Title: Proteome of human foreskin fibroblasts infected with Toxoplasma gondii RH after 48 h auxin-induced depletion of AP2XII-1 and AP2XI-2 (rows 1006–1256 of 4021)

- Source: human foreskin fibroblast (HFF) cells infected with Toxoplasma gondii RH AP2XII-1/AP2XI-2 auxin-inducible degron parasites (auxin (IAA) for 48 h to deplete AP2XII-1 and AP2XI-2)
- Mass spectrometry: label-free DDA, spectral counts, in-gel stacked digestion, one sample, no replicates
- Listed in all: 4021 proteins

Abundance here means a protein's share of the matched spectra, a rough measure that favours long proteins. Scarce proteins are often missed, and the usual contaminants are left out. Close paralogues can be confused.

- RAB7A (Ras-related protein Rab-7a) from Homo sapiens	0.026%
- YWHAB (14-3-3 protein beta/alpha) from Homo sapiens	0.026%
- CDC42 (Cell division control protein 42 homolog) from Homo sapiens	0.026%
- BN1205_041970 (Dense granule protein GRA11) from Toxoplasma gondii	0.026%
- CTSC (Dipeptidyl peptidase 1) from Homo sapiens	0.026%
- CAV1 (Caveolin-1) from Homo sapiens	0.026%
- ATP5PB (ATP synthase peripheral stalk subunit b, mitochondrial) from Homo sapiens	0.026%
- BN1205_091825 (N-acetylgalactosaminide beta-1,3-galactosyltransferase) from Toxoplasma gondii	0.026%
- BN1205_073560 (IMC sub-compartment protein ISP1) from Toxoplasma gondii	0.026%
- BN1205_073240 (FACT complex subunit SSRP1) from Toxoplasma gondii	0.026%
- LRRC59 (Leucine-rich repeat-containing protein 59) from Homo sapiens	0.026%
- BN1205_031660 (WD-40 repeat protein, putative) from Toxoplasma gondii	0.026%
- TGVEG_254390 (CRAL/TRIO domain-containing protein) from Toxoplasma gondii	0.026%
- LETM1 (Mitochondrial proton/calcium exchanger protein) from Homo sapiens	0.026%
- NDUFS3 (NADH dehydrogenase [ubiquinone] iron-sulfur protein 3, mitochondrial) from Homo sapiens	0.026%
- BN1205_051660 (Putative transmembrane protein) from Toxoplasma gondii	0.026%
- BN1205_066390 (ARF1-directed GTPase-activating protein,putative) from Toxoplasma gondii	0.026%
- BN1205_097020 (ATP-dependent RNA helicase) from Toxoplasma gondii	0.026%
- BN1205_099500 (Aquarius, putative) from Toxoplasma gondii	0.026%
- BN1205_021550 (Translation initiation factor eIF2B subunit epsilon) from Toxoplasma gondii	0.026%
- BN1205_100800 (HEAT repeat containing protein) from Toxoplasma gondii	0.026%
- RECQL (ATP-dependent DNA helicase Q1) from Homo sapiens	0.026%
- SF3B3 (Splicing factor 3B subunit 3) from Homo sapiens	0.026%
- GBE1 (1,4-alpha-glucan-branching enzyme) from Homo sapiens	0.026%
- SLC25A12 (Electrogenic aspartate/glutamate antiporter SLC25A12, mitochondrial) from Homo sapiens	0.026%
- BN1205_081090 (Alpha-1 type II collagen, putative) from Toxoplasma gondii	0.026%
- BN1205_102920 (5'-3' exonuclease, putative) from Toxoplasma gondii	0.026%
- BN1205_006830 (Uncharacterized protein) from Toxoplasma gondii	0.026%
- TGVEG_216210 (Down-regulated in metastasis protein) from Toxoplasma gondii	0.026%
- BN1205_023560 (Sec7 domain-containing protein) from Toxoplasma gondii	0.026%
- NUP155 (Nuclear pore complex protein Nup155) from Homo sapiens	0.026%
- RUVBL1 (RuvB-like 1) from Homo sapiens	0.026%
- SDHA (Succinate dehydrogenase [ubiquinone] flavoprotein subunit, mitochondrial) from Homo sapiens	0.026%
- STT3B (Dolichyl-diphosphooligosaccharide--protein glycosyltransferase subunit STT3B) from Homo sapiens	0.026%
- DDB1 (DNA damage-binding protein 1) from Homo sapiens	0.026%
- CEMIP (Cell migration-inducing and hyaluronan-binding protein) from Homo sapiens	0.026%
- RUVBL2 (RuvB-like 2) from Homo sapiens	0.026%
- BN1205_088920 (protein-serine/threonine phosphatase) from Toxoplasma gondii	0.026%
- BN1205_047640 (Microneme protein 2) from Toxoplasma gondii	0.026%
- BN1205_017830 (glutamate-5-semialdehyde dehydrogenase) from Toxoplasma gondii	0.026%
- PSMC2 (26S proteasome regulatory subunit 7) from Homo sapiens	0.026%
- EIF2S3 (Eukaryotic translation initiation factor 2 subunit 3) from Homo sapiens	0.026%
- PSMC3 (26S proteasome regulatory subunit 6A) from Homo sapiens	0.026%
- TPR (Nucleoprotein TPR) from Homo sapiens	0.026%
- BN1205_104020 (Developmentally-regulated GTP-binding protein 1) from Toxoplasma gondii	0.024%
- MARS1 (Methionine--tRNA ligase, cytoplasmic) from Homo sapiens	0.024%
- IL1B (Interleukin-1 beta) from Homo sapiens	0.024%
- BN1205_043690 (Nuclear factor NF4) from Toxoplasma gondii	0.024%
- BN1205_001250 (26S proteasome regulatory particle non-ATPase subunit, putative) from Toxoplasma gondii	0.024%
- BN1205_021320 (10 kDa chaperonin, putative) from Toxoplasma gondii	0.024%
- IDH1 (Isocitrate dehydrogenase [NADP] cytoplasmic) from Homo sapiens	0.024%
- BN1205_075500 (Lectin family protein) from Toxoplasma gondii	0.024%
- TGVEG_258030 (DNA polymerase) from Toxoplasma gondii	0.024%
- TGVEG_246510 (Serine/threonine protein phosphatase 2A regulatory subunit) from Toxoplasma gondii	0.024%
- BN1205_057550 (Uncharacterized protein) from Toxoplasma gondii	0.024%
- BN1205_061570 (Sedoheptulose-1,7 bisphosphatase, putative) from Toxoplasma gondii	0.024%
- ENPP1 (Ectonucleotide pyrophosphatase/phosphodiesterase family member 1) from Homo sapiens	0.024%
- CARS1 (Cysteine--tRNA ligase, cytoplasmic) from Homo sapiens	0.024%
- IMPDH2 (Inosine-5'-monophosphate dehydrogenase 2) from Homo sapiens	0.024%
- AP2M1 (AP-2 complex subunit mu) from Homo sapiens	0.024%
- BN1205_053080 (E3 UFM1-protein ligase 1 homolog, related) from Toxoplasma gondii	0.024%
- PYGL (Glycogen phosphorylase, liver form) from Homo sapiens	0.024%
- TRAP1 (Heat shock protein 75 kDa, mitochondrial) from Homo sapiens	0.024%
- BN1205_024350 (EH protein, putative) from Toxoplasma gondii	0.024%
- DDX5 (Probable ATP-dependent RNA helicase DDX5) from Homo sapiens	0.024%
- HK2 (Hexokinase-2) from Homo sapiens	0.024%
- AK2 (Adenylate kinase 2, mitochondrial) from Homo sapiens	0.024%
- BN1205_054480 (Serine/threonine protein phosphatase, putative) from Toxoplasma gondii	0.024%
- BN1205_068190 (Histone deacetylase) from Toxoplasma gondii	0.024%
- TGVEG_246580 (Transmembrane protein) from Toxoplasma gondii	0.024%
- BN1205_071760 (Putative U1 snRNP-associated protein Usp106) from Toxoplasma gondii	0.024%
- FH (Fumarate hydratase, mitochondrial) from Homo sapiens	0.024%
- VDAC2 (Non-selective voltage-gated ion channel VDAC2) from Homo sapiens	0.024%
- BN1205_014670 (Protein FAM98A) from Toxoplasma gondii	0.024%
- BN1205_023360 (Immune mapped protein 2 N-terminal domain-containing protein) from Toxoplasma gondii	0.024%
- BN1205_045810 (Putative transmembrane protein) from Toxoplasma gondii	0.024%
- BN1205_031760 (Signal peptidase) from Toxoplasma gondii	0.024%
- RAB3B (Ras-related protein Rab-3B) from Homo sapiens	0.024%
- BN1205_072080 (Cg8 family protein) from Toxoplasma gondii	0.024%
- RPL9 (Large ribosomal subunit protein uL6) from Homo sapiens	0.024%
- ZYX (Zyxin) from Homo sapiens	0.024%
- TGVEG_317720A (Eukaryotic translation initiation factor 3 subunit 7) from Toxoplasma gondii	0.024%
- TGVEG_222840 (Ser/Thr phosphatase family protein) from Toxoplasma gondii	0.024%
- BN1205_054780 (RNA helicase) from Toxoplasma gondii	0.024%
- S100A10 (Protein S100-A10) from Homo sapiens	0.024%
- TGVEG_290890 (Carbonyl reductase 1) from Toxoplasma gondii	0.024%
- PSMD6 (26S proteasome non-ATPase regulatory subunit 6) from Homo sapiens	0.024%
- CAPZA1 (F-actin-capping protein subunit alpha-1) from Homo sapiens	0.024%
- TGVEG_216900 (Anamorsin homolog) from Toxoplasma gondii	0.024%
- RAB5C (Ras-related protein Rab-5C) from Homo sapiens	0.024%
- LAMC1 (Laminin subunit gamma-1) from Homo sapiens	0.024%
- UFL1 (E3 UFM1-protein ligase 1) from Homo sapiens	0.024%
- TGVEG_216930 (choline-phosphate cytidylyltransferase) from Toxoplasma gondii	0.024%
- A0A0F7V7A5 (40S ribosomal protein S24) from Toxoplasma gondii	0.024%
- BN1205_001110 (adenosine kinase) from Toxoplasma gondii	0.024%
- BN1205_069230 (Ribosomal protein L15) from Toxoplasma gondii	0.024%
- SEC11A (Signal peptidase complex catalytic subunit SEC11A) from Homo sapiens	0.024%
- BN1205_071460 (Eukaryotic porin domain-containing protein) from Toxoplasma gondii	0.024%
- BN1205_037560 (DNA replication licensing factor, putative) from Toxoplasma gondii	0.024%
- FLII (Protein flightless-1 homolog) from Homo sapiens	0.024%
- DCTN1 (Dynactin subunit 1) from Homo sapiens	0.024%
- TGVEG_215980 (Transmembrane protein) from Toxoplasma gondii	0.024%
- RPS9 (Small ribosomal subunit protein uS4) from Homo sapiens	0.024%
- MTHFD1 (C-1-tetrahydrofolate synthase, cytoplasmic) from Homo sapiens	0.024%
- ARHGEF2 (Rho guanine nucleotide exchange factor 2) from Homo sapiens	0.024%
- TGVEG_203450 (DUF3228 domain-containing protein) from Toxoplasma gondii	0.024%
- MTHFD1L (Monofunctional C1-tetrahydrofolate synthase, mitochondrial) from Homo sapiens	0.024%
- BN1205_030240 (Histone arginine methyltransferase PRMT5) from Toxoplasma gondii	0.024%
- BN1205_016880 (FFD and TFG box motifs protein) from Toxoplasma gondii	0.024%
- BN1205_059970 (Emp24/gp25L/p24 family protein) from Toxoplasma gondii	0.024%
- TPM4 (Tropomyosin alpha-4 chain) from Homo sapiens	0.024%
- PYCR1 (Pyrroline-5-carboxylate reductase 1, mitochondrial) from Homo sapiens	0.023%
- BN1205_067650 (Cytochrome c oxidase subunit 2) from Toxoplasma gondii	0.023%
- BN1205_017070 (26S proteasome non-ATPase subunit, putative) from Toxoplasma gondii	0.023%
- BN1205_038240 (Ankyrin repeat containing protein / TPR domain-containing protein) from Toxoplasma gondii	0.023%
- BN1205_083240 (Transmembrane protein) from Toxoplasma gondii	0.023%
- MACF1 (Microtubule-actin cross-linking factor 1, isoforms 1/2/3/4/5) from Homo sapiens	0.023%
- CPNE3 (Copine-3) from Homo sapiens	0.023%
- HEXB (Beta-hexosaminidase subunit beta) from Homo sapiens	0.023%
- GNB2 (Guanine nucleotide-binding protein G(I)/G(S)/G(T) subunit beta-2) from Homo sapiens	0.023%
- BN1205_037610 (Ankyrin repeat-containing protein) from Toxoplasma gondii	0.023%
- BN1205_007800 (60S ribosomal protein L18, putative) from Toxoplasma gondii	0.023%
- RPS13 (Small ribosomal subunit protein uS15) from Homo sapiens	0.023%
- RPL10 (Large ribosomal subunit protein uL16) from Homo sapiens	0.023%
- BSG (Basigin) from Homo sapiens	0.023%
- TPP2 (Tripeptidyl-peptidase 2) from Homo sapiens	0.023%
- TGVEG_207015 (SAG-related sequence protein SRS48Q) from Toxoplasma gondii	0.023%
- PCBP2 (Poly(rC)-binding protein 2) from Homo sapiens	0.023%
- RPS15A (Small ribosomal subunit protein uS8) from Homo sapiens	0.023%
- PUF60 (Poly(U)-binding-splicing factor PUF60) from Homo sapiens	0.023%
- BN1205_052190 (Coatomer subunit delta) from Toxoplasma gondii	0.023%
- BN1205_083770 (Putative transmembrane protein) from Toxoplasma gondii	0.023%
- CCAR2 (Cell cycle and apoptosis regulator protein 2) from Homo sapiens	0.023%
- BN1205_049720 (Adenylosuccinate lyase) from Toxoplasma gondii	0.023%
- BN1205_018790 (NPL4 family protein) from Toxoplasma gondii	0.023%
- TGVEG_218250 (TAP42 family protein) from Toxoplasma gondii	0.023%
- ILVBL (2-hydroxyacyl-CoA lyase 2) from Homo sapiens	0.023%
- BN1205_079830 (Selenide, water dikinase) from Toxoplasma gondii	0.023%
- BN1205_062920 (AMP deaminase) from Toxoplasma gondii	0.023%
- TGVEG_286230 (Uncharacterized protein) from Toxoplasma gondii	0.023%
- BN1205_022980 (58 kDa phosphoprotein, putative) from Toxoplasma gondii	0.023%
- BN1205_072030 (Ribosomal protein L27, putative) from Toxoplasma gondii	0.023%
- BN1205_094110 (Adenylyl cyclase associated protein) from Toxoplasma gondii	0.023%
- BN1205_044210 (RNA recognition motif-containing protein) from Toxoplasma gondii	0.023%
- RPS8 (Small ribosomal subunit protein eS8) from Homo sapiens	0.023%
- HNRNPUL2 (Heterogeneous nuclear ribonucleoprotein U-like protein 2) from Homo sapiens	0.023%
- MYO1D (Unconventional myosin-Id) from Homo sapiens	0.023%
- LMO7 (LIM domain only protein 7) from Homo sapiens	0.023%
- EFTUD2 (116 kDa U5 small nuclear ribonucleoprotein component) from Homo sapiens	0.023%
- BN1205_031045 (AP2 domain transcription factor AP2X-7) from Toxoplasma gondii	0.023%
- TGVEG_261600 (Creatinase domain-containing protein) from Toxoplasma gondii	0.023%
- BN1205_094080 (Sushi domain-containing protein / SCR repeat-containing protein) from Toxoplasma gondii	0.023%
- BN1205_036850 (Putative transmembrane protein) from Toxoplasma gondii	0.023%
- BN1205_035070 (SAG-related sequence SRS25) from Toxoplasma gondii	0.023%
- BN1205_046050 (Dip2/Utp12 family protein) from Toxoplasma gondii	0.023%
- BN1205_025760 (Fms-interacting protein) from Toxoplasma gondii	0.023%
- BN1205_051370 (RNA helicase) from Toxoplasma gondii	0.023%
- BN1205_030920 (DNA replication licensing factor MCM2) from Toxoplasma gondii	0.023%
- BN1205_089170 (ClpB protein, putative) from Toxoplasma gondii	0.023%
- BN1205_093810 (Uncharacterized protein) from Toxoplasma gondii	0.023%
- RSU1 (Ras suppressor protein 1) from Homo sapiens	0.023%
- TGVEG_257740 (UMP-CMP kinase) from Toxoplasma gondii	0.023%
- GNB1 (Guanine nucleotide-binding protein G(I)/G(S)/G(T) subunit beta-1) from Homo sapiens	0.023%
- BN1205_107790 (Phospholipase) from Toxoplasma gondii	0.023%
- BN1205_086250 (isocitrate dehydrogenase (NADP(+))) from Toxoplasma gondii	0.023%
- BN1205_082170 (LETM1 domain-containing protein LETM2,mitochondrial) from Toxoplasma gondii	0.023%
- TGVEG_231440 (LsmAD domain-containing protein) from Toxoplasma gondii	0.023%
- BN1205_000500 (Serine/threonine-protein phosphatase) from Toxoplasma gondii	0.023%
- BN1205_019350 (3-ketoacyl-CoA reductase, putative) from Toxoplasma gondii	0.023%
- BN1205_096630 (Splicing factor protein, putative) from Toxoplasma gondii	0.023%
- BN1205_022810 (V-type proton ATPase subunit a) from Toxoplasma gondii	0.023%
- PLOD3 (Multifunctional procollagen lysine hydroxylase and glycosyltransferase LH3) from Homo sapiens	0.023%
- SEC24A (Protein transport protein Sec24A) from Homo sapiens	0.023%
- BN1205_045230 (Uncharacterized protein) from Toxoplasma gondii	0.023%
- SUN2 (SUN domain-containing protein 2) from Homo sapiens	0.023%
- RANGAP1 (Ran GTPase-activating protein 1) from Homo sapiens	0.023%
- NPC1 (NPC intracellular cholesterol transporter 1) from Homo sapiens	0.023%
- TMX3 (Protein disulfide-isomerase TMX3) from Homo sapiens	0.023%
- BN1205_044130 (Cleft lip and palate associated transmembrane protein 1, putative) from Toxoplasma gondii	0.023%
- TGVEG_256840 (Uncharacterized protein) from Toxoplasma gondii	0.023%
- TGVEG_263220 (Rhoptry kinase family protein ROP21) from Toxoplasma gondii	0.023%
- FSCN1 (Fascin) from Homo sapiens	0.023%
- UCHL1 (Ubiquitin carboxyl-terminal hydrolase isozyme L1) from Homo sapiens	0.023%
- TGVEG_251880 (tyrosine--tRNA ligase) from Toxoplasma gondii	0.023%
- BN1205_014550 (Putative ran binding family protein 1) from Toxoplasma gondii	0.023%
- BN1205_081030 (Heat shock protein 40, putative) from Toxoplasma gondii	0.023%
- BN1205_021420 (2-oxoglutarate/malate translocase OMT) from Toxoplasma gondii	0.023%
- BN1205_091210 (S1/P1nuclease) from Toxoplasma gondii	0.023%
- BN1205_026490 (Kelch motif domain-containing protein) from Toxoplasma gondii	0.023%
- BN1205_070920 (Proteasome subunit beta) from Toxoplasma gondii	0.023%
- AHCY (Adenosylhomocysteinase) from Homo sapiens	0.023%
- BN1205_032460 (ATP synthase F1, delta subunit protein) from Toxoplasma gondii	0.023%
- BN1205_095700 (Peptidase domain-containin Ubiquilin-4) from Toxoplasma gondii	0.023%
- BN1205_094070 (Lung seven transmembrane receptor domain-containing protein) from Toxoplasma gondii	0.023%
- BN1205_074590 (orotate phosphoribosyltransferase) from Toxoplasma gondii	0.023%
- BN1205_085830 (Hydrolase, alpha/beta fold family protein) from Toxoplasma gondii	0.023%
- DLD (Dihydrolipoyl dehydrogenase, mitochondrial) from Homo sapiens	0.023%
- BN1205_083300 (Uncharacterized protein) from Toxoplasma gondii	0.021%
- BN1205_014150 (Arsenite-resistance protein 2) from Toxoplasma gondii	0.021%
- BN1205_093270 (Transducin beta-like protein 1 (TgTBL1)) from Toxoplasma gondii	0.021%
- BN1205_107210 (Tyrosine specific protein phosphatases domain-containing protein) from Toxoplasma gondii	0.021%
- BN1205_036040 (26S proteasome non-ATPase regulatory subunit,putative) from Toxoplasma gondii	0.021%
- BN1205_038715 (Formate/nitrite transporter protein) from Toxoplasma gondii	0.021%
- TGVEG_291180 (Amine-terminal region of chorein, A TM vesicle-mediated sorter) from Toxoplasma gondii	0.021%
- DPYSL3 (Dihydropyrimidinase-related protein 3) from Homo sapiens	0.021%
- MLEC (Malectin) from Homo sapiens	0.021%
- ARPC1B (Actin-related protein 2/3 complex subunit 1B) from Homo sapiens	0.021%
- SLC2A1 (Solute carrier family 2, facilitated glucose transporter member 1) from Homo sapiens	0.021%
- CNN3 (Calponin-3) from Homo sapiens	0.021%
- ARL8B (ADP-ribosylation factor-like protein 8B) from Homo sapiens	0.021%
- RPL23 (Large ribosomal subunit protein uL14) from Homo sapiens	0.021%
- S100A11 (Protein S100-A11) from Homo sapiens	0.021%
- TPBG (Trophoblast glycoprotein) from Homo sapiens	0.021%
- CUL4B (Cullin-4B) from Homo sapiens	0.021%
- CD109 (CD109 antigen) from Homo sapiens	0.021%
- NUP93 (Nuclear pore complex protein Nup93) from Homo sapiens	0.021%
- MGST1 (Microsomal glutathione S-transferase 1) from Homo sapiens	0.021%
- BN1205_031090 (Glycoprotein) from Toxoplasma gondii	0.021%
- TGVEG_225060 (protein-disulfide reductase) from Toxoplasma gondii	0.021%
- BN1205_074190 (Uncharacterized protein) from Toxoplasma gondii	0.021%
- TGVEG_230520 (Peptidyl-prolyl cis-trans isomerase) from Toxoplasma gondii	0.021%
- BN1205_022400 (Deoxyuridine 5'-triphosphate nucleotidohydrolase) from Toxoplasma gondii	0.021%
- TGVEG_305290 (Vacuolar atp synthase subunit e) from Toxoplasma gondii	0.021%
- TGVEG_442220 (Rhoptry protein ROP5) from Toxoplasma gondii	0.021%
- TUBB3 (Tubulin beta-3 chain) from Homo sapiens	0.021%
- BN1205_093790 (Small nuclear ribonucleoprotein Sm D3) from Toxoplasma gondii	0.021%
- BN1205_071520 (Cyclin-dependent kinase 2 homolog) from Toxoplasma gondii	0.021%
- USO1 (General vesicular transport factor p115) from Homo sapiens	0.021%
- RPS6 (Small ribosomal subunit protein eS6) from Homo sapiens	0.021%
- KDELR2 (ER lumen protein-retaining receptor 2) from Homo sapiens	0.021%
- BN1205_106770 (Methionine aminopeptidase 2) from Toxoplasma gondii	0.021%
- PSME2 (Proteasome activator complex subunit 2) from Homo sapiens	0.021%
- PARK7 (Parkinson disease protein 7) from Homo sapiens	0.021%
- PCOLCE (Procollagen C-endopeptidase enhancer 1) from Homo sapiens	0.021%
- RPL17 (Large ribosomal subunit protein uL22) from Homo sapiens	0.021%
- BN1205_083530 (Mu1 adaptin) from Toxoplasma gondii	0.021%
- BN1205_004650 (Thioredoxin domain-containing protein) from Toxoplasma gondii	0.021%
- RPL5 (Large ribosomal subunit protein uL18) from Homo sapiens	0.021%
- BN1205_002230 (Nuclear cap binding protein, putative) from Toxoplasma gondii	0.021%
- AKR1A1 (Aldo-keto reductase family 1 member A1) from Homo sapiens	0.021%
- BN1205_109530 (Adenylosuccinate synthetase) from Toxoplasma gondii	0.021%
- BN1205_056090 (PhoD-like phosphatase) from Toxoplasma gondii	0.021%
- BN1205_089150 (Uncharacterized protein) from Toxoplasma gondii	0.021%
- BN1205_035940 (Glutaredoxin domain-containing protein) from Toxoplasma gondii	0.021%
- BN1205_091780 (Pescadillo homolog) from Toxoplasma gondii	0.021%
- BN1205_077200 (Eukaryotic translation intiation factor,putative) from Toxoplasma gondii	0.021%
- BN1205_085460 (SRS36B) from Toxoplasma gondii	0.021%
- A0A0F7USU0 (Phosphatidylinositol 3-and 4-kinase domain-containing protein) from Toxoplasma gondii	0.021%
- ATP6V1A (V-type proton ATPase catalytic subunit A) from Homo sapiens	0.021%
- YWHAQ (14-3-3 protein theta) from Homo sapiens	0.021%
- BN1205_082720 (RuvB-like helicase) from Toxoplasma gondii	0.021%